# GLYMA_09G031800 (Small ribosomal subunit protein bS1c) in Glycine max

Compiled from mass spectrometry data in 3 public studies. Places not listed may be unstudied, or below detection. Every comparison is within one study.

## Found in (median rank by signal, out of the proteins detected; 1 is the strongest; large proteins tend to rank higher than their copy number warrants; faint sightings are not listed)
leaf; rank 490 of 7200 (1 study)
radicle; rank 1800 of 3100 (1 study)
root; rank 3400 of 5500 (1 study)